Arid4b AT-rich interactive domain-containing protein 4B in Mus musculus

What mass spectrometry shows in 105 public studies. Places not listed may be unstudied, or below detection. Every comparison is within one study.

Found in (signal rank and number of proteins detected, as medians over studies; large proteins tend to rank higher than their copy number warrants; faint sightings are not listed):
  cortical GFP-negative cells  #260 of 4700 (1 study)
  MH22a cells  #1000 of 6300 (1 study)
  Th17 cells  #1100 of 6000 (1 study)
  lymph node T cells  #1800 of 7000 (1 study)
  ML-1 cells  #1800 of 7000 (1 study)
  bone marrow inflammatory monocytes  #2000 of 6700 (1 study)
  B cells  #2200 of 6000 (3 studies, 1600 to 3200)
  ovary  #2600 of 7900 (1 study)
  small intestine  #2100 of 5200 (1 study)
  naive CD8+ T cells  #2200 of 4700 (2 studies, 1500 to 2800)
  activated CD4+ T cells  #2200 of 4800 (1 study)
  IMG microglial cells  #3000 of 8100 (1 study)
  spermatocytes  #2900 of 7000 (1 study)
  Hepa 1-6 cells  #3100 of 7800 (1 study)
  embryo head  #3100 of 7400 (1 study)
  MIN6 cells  #3300 of 8300 (1 study)
  kidney glomerulus  #3400 of 8800 (1 study)
  NIH-3T3 cells  #2800 of 5700 (1 study)
  Th2 cells  #3100 of 7200 (2 studies, 1900 to 4300)
  CD8+ T cells  #3100 of 6800 (5 studies, 1800 to 4500)
  hepatoma cells  #3500 of 8600 (1 study)
  natural killer cells  #2600 of 4600 (1 study)
  CD4+ T cells  #3200 of 7100 (3 studies, 1800 to 5100)
  spleen B cells  #3000 of 5900 (2 studies, 2700 to 3200)
  epididymal white adipose tissue  #2600 of 4400 (1 study)
  inhibitory forebrain neurons  #2600 of 3800 (1 study)
  E0771 cells  #3400 of 6000 (1 study)
  neocortex  #3200 of 5100 (1 study)
  blood progenitor cells  #4000 of 8300 (1 study)
  MutuDC cells  #3600 of 6400 (1 study)
  bone marrow-derived macrophages  #4000 of 8000 (2 studies, 3400 to 4600)
  embryonic fibroblasts  #3800 of 6900 (5 studies, 2400 to 4600)
  activated B cells  #4000 of 7800 (2 studies)
  embryonic stem cells  #3800 of 7000 (6 studies, 3100 to 5200)
  anterior presomitic mesoderm  #4000 of 7500 (1 study)
  spermatogonia  #3900 of 7300 (1 study)
  cortical neurons  #3900 of 7000 (2 studies, 3700 to 4100)
  posterior presomitic mesoderm  #4000 of 7400 (1 study)
  somites  #4000 of 7500 (1 study)
  spleen  #4300 of 8300 (3 studies, 3200 to 5700)
  pluripotent stem cells  #4000 of 7000 (1 study)
  striatum  #4400 of 8800 (1 study)
  T cells  #3900 of 6800 (2 studies, 2900 to 4900)
  Ba/F3 cells  #3600 of 5300 (2 studies, 3300 to 3900)
  embryo  #3800 of 5700 (1 study)
  head  #3800 of 5800 (1 study)
  mIMCD3 cells  #3700 of 5400 (1 study)
  testis  #5000 of 9600 (2 studies, 4900 to 5200)
  colon epithelial cells  #4400 of 7300 (2 studies)
  astrocytes  #4100 of 6100 (1 study)
  liver sinusoidal endothelial cells  #4200 of 6500 (1 study)
  cytotoxic T cells  #4300 of 6600 (1 study)
  B16-F10 cells  #4600 of 7400 (1 study)
  round spermatids  #4500 of 7000 (1 study)
  retina  #4600 of 7500 (2 studies, 4600 to 4700)
  brain  #5300 of 9700 (2 studies, 4900 to 5700)
  lung  #5100 of 7900 (2 studies, 3900 to 6300)
  podocytes  #5000 of 7400 (1 study)
  microglia  #5100 of 7400 (1 study)
  glomeruli  #5900 of 9700 (1 study)
  primary neurons  #5900 of 9200 (1 study)
  thymus  #5500 of 8000 (1 study)

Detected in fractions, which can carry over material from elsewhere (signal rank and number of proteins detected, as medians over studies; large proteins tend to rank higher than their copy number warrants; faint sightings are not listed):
  forebrain excitatory neurons, nucleus  #570 of 2100 (1 study)
  embryonic stem cells, chromatin  #1300 of 7900 (1 study)
  embryonic stem cells, nucleus  #880 of 3100 (1 study)
  C2C12 cells, nucleus  #1500 of 5800 (1 study)

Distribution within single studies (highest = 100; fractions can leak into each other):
  small intestine 100, brain 17, kidney 13, lung 12

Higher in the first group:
  EpCAM+ colonic epithelial cells sorted from distal colon of C57BL/6 mice | wild-type C. rodentium-attached cells (6 dpi) vs uninfected | 1.5x (n=3)
  EpCAM+ colonic epithelial cells sorted from distal colon of C57BL/6 mice | CRM12 C. rodentium-attached cells (6 dpi) vs uninfected | 1.4x (n=3)
  mouse embryonic stem cells (E14TG2a) differentiated towards epiblast-like cells | 72 h of epiblast-like cell induction vs untreated | 1.5x (n=4)
  mouse embryonic stem cell-derived gastruloids | 96 h vs 0 h | 1.6x (n=3)
  mouse embryonic stem cell-derived gastruloids | 120 h vs 0 h | 1.7x (n=3)

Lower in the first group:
  membrane fraction of bone marrow cells from INR leukemic mice co-cultured with bone marrow endothelial cells | Compound 27 Elovl1 inhibitor (7 days) vs vehicle | 2.1x (n=3)
  immortalized bone-marrow-derived macrophages from mice | Pam3CSK4 priming then transfected Kdo2-lipid A vs untreated | quantified only in Untreated (n=3)
  immortalized bone-marrow-derived macrophages from mice | Pam3CSK4 priming then transfected lipid IVa vs untreated | quantified only in Untreated (n=3)
  mouse kidney medullary (KM) cells | ethanol vs untreated, in wild-type cells | quantified only in WT untreated (n=3)
  quiescent primary lung fibroblasts from mice, grown to confluence in culture | 32 °C vs 37 °C, both in 350 mOsm/l medium | 1.3x (n=2)
  cultured primary mouse mast cells | IgE and IL-4 vs untreated | 2.1x (n=4)
  cultured primary mouse mast cells | IL-4 and IL-33 vs untreated | 1.5x (n=4)
  cultured primary mouse mast cells | IgE, IL-4 and IL-33 vs untreated | 2.4x (n=4)

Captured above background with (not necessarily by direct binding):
  anti-FLAG pull-downs from mouse embryonic fibroblasts | HDAC1-FLAG pull-down vs control pull-down | quantified only in HDAC1-FLAG (n=4)
  streptavidin pull-downs of nuclear lysates from mouse embryonic stem cells expressing BASU-tagged constructs | TAF3 reader-BASU pull-down vs nuclear BASU alone | 2.8x (n=4)
  anti-FLAG pull-downs from Hdac1/2 double-knockout mouse embryonic stem cells | wild-type HDAC1-Flag pull-down vs no-rescue control pull-down | quantified only in HDAC1 WT (n=4)
  streptavidin pull-downs of biotinylated proteins from S-phase synchronized mouse NIH3T3 cells | MCM2-TurboID pull-down vs control | quantified only in MCM2 (n=2)
  streptavidin pull-downs of biotinylated proteins from S-phase synchronized mouse NIH3T3 cells | POLE3-TurboID pull-down vs control | quantified only in POLE3 (n=2)

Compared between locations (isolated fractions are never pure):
  Mus musculus | GFP-positive interneurons vs GFP-negative cells, both from sham mice | 3.4x higher (n=6)
  Mus musculus | GFP-positive interneurons vs GFP-negative cells, both sham | 4.2x lower (n=6)

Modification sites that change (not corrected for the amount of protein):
  S105 phosphorylation (A2CG63): quiescent primary lung fibroblasts from mice, grown to confluence in culture | 32 °C vs 37 °C, both in 350 mOsm/l medium | 2x lower (n=2)
  S1155 phosphorylation (A2CG63): mouse Ba/F3 pro-B cells expressing JAK2 V617F | Ybx1 shRNA knockdown vs non-targeting shRNA | 1.5x higher (n=4)
  S296 phosphorylation (A2CG63): mouse Ba/F3 pro-B cells expressing JAK2 | JAK2 V617F vs wild-type JAK2, both untreated | 2.4x higher (n=4)
  S296 phosphorylation (A2CG63): mouse Ba/F3 pro-B cells expressing JAK2 V617F | Ybx1 shRNA knockdown vs non-targeting shRNA | 1.5x lower (n=4)
  S482 phosphorylation (A2CG63): mouse Ba/F3 pro-B cells expressing JAK2 | ruxolitinib and EPO vs EPO alone, wild-type JAK2 | 1.6x higher (n=4)
  S666 phosphorylation (A2CG63): Erk1-knockout, Erk2-null mouse embryonic stem cells expressing analogue-sensitive Erk2 Q103A and inducible cRAF-ErT2 | 4OHT induction of cRAF-ErT2 (2 h) vs non-induced, both with DMSO | 1.7x higher (n=3)
  S666 phosphorylation (A2CG63): Erk1-knockout, Erk2-null mouse embryonic stem cells expressing analogue-sensitive Erk2 Q103A and inducible cRAF-ErT2 | 1-NM-PP1 vs DMSO pretreatment, both with 4OHT induction | 2.3x lower (n=3)
  S666 phosphorylation (A2CG63): quiescent primary lung fibroblasts from mice, grown to confluence in culture | 32 °C vs 37 °C, both in 350 mOsm/l medium | 1.5x lower (n=2)
  S668 phosphorylation (A2CG63): mouse Ba/F3 pro-B cells expressing JAK2 | ruxolitinib and EPO vs EPO alone, wild-type JAK2 | 1.6x higher (n=4)
  S668 phosphorylation (A2CG63): mouse Ba/F3 cells expressing FLT3-ITD with the insertion in the juxtamembrane domain | quizartinib (24 h) vs untreated | 1.8x higher (n=4)
  S668 phosphorylation (A2CG63): ULK1/ULK2 double knockout mouse embryonic fibroblasts | HBSS starvation (1 h) vs fed DMEM, in ULK1-re-expressing cells | 1.6x lower (n=5)
  S675 phosphorylation (A2CG63): mouse Ba/F3 pro-B cells expressing JAK2 | JAK2 V617F vs wild-type JAK2, both untreated | 1.8x higher (n=4)
  S675 phosphorylation (A2CG63): mouse Ba/F3 pro-B cells expressing JAK2 | ruxolitinib and EPO vs EPO alone, wild-type JAK2 | 2.1x higher (n=4)
  S755 phosphorylation (UID8166): mouse IB10 embryonic stem cells | 0.1 Gy X-rays vs unirradiated, 0.5 h after irradiation | 2.2x lower (n=6)
  S830 phosphorylation (A2CG63): mouse 3T3-L1 adipocytes differentiated in culture | insulin (100 nM, 10 min) vs no insulin, in control cells | quantified only in control insulin (n=6)
  S830 phosphorylation (A2CG63): mouse Ba/F3 pro-B cells expressing JAK2 | JAK2 V617F vs wild-type JAK2, both untreated | 4.4x higher (n=4)
  S830 phosphorylation (A2CG63): mouse Ba/F3 pro-B cells expressing JAK2 | EPO vs untreated, wild-type JAK2 | 1.8x higher (n=4)
  S830 phosphorylation (A2CG63): mouse Ba/F3 pro-B cells expressing JAK2 | ruxolitinib and EPO vs EPO alone, wild-type JAK2 | 2.5x lower (n=4)
  S830 phosphorylation (A2CG63): ULK1/ULK2 double knockout mouse embryonic fibroblasts | HBSS starvation (1 h) vs fed DMEM, in ULK1-re-expressing cells | 3.4x lower (n=5)
  S830 phosphorylation (A2CG63): quiescent primary lung fibroblasts from mice, grown to confluence in culture | 32 °C vs 37 °C, both in 350 mOsm/l medium | 1.7x lower (n=2)
  S839 phosphorylation (A2CG63): mouse 3T3-L1 adipocytes differentiated in culture | insulin (100 nM, 10 min) vs no insulin, in control cells | 2.4x lower (n=6)
  S839 phosphorylation (A2CG63): mouse 3T3-L1 adipocytes differentiated in culture | insulin (100 nM, 10 min) vs no insulin, in MPQ-treated cells | 3.1x lower (n=4)
  S839 phosphorylation (A2CG63): mouse 3T3-L1 adipocytes differentiated in culture | chronic insulin vs untreated, both insulin-stimulated | 2.4x higher (n=4)
  S839 phosphorylation (A2CG63): mouse 3T3-L1 adipocytes differentiated in culture | TNF vs untreated, both insulin-stimulated | 2x higher (n=4)
  S839 phosphorylation (A2CG63): mouse Ba/F3 pro-B cells expressing JAK2 | JAK2 V617F vs wild-type JAK2, both untreated | 2.5x higher (n=4)
  S839 phosphorylation (A2CG63): quiescent primary lung fibroblasts from mice, grown to confluence in culture | 32 °C vs 37 °C, both in 350 mOsm/l medium | 1.5x lower (n=2)
  T837 phosphorylation (A2CG63): quiescent primary lung fibroblasts from mice, grown to confluence in culture | 32 °C vs 37 °C, both in 350 mOsm/l medium | 2.1x lower (n=2)